Title: Plasmodium falciparum PF3D7_0517600, F-actin-capping protein subunit beta

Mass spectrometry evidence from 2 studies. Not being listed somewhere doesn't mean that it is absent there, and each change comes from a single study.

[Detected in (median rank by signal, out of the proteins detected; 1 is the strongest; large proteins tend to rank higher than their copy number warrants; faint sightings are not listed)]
- stage V gametocytes — no. 1100 of 2300 (1 study)

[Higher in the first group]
- Plasmodium falciparum IGP2 gametocytes in cultured human red blood cells | DPL deletion vs wild type, day 6 | 1.7-fold (n=4)
- Plasmodium falciparum IGP2 gametocytes in cultured human red blood cells | DPL deletion vs wild type, day 9 | 2-fold (n=4)

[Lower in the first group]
- Plasmodium falciparum parasites in cultured human red blood cells, whole cell lysate | GID1 knockout vs wild type | 1.7-fold (n=5)
- Plasmodium falciparum parasites in cultured human red blood cells, whole cell lysate | GID2 knockout vs wild type | 1.7-fold (n=5)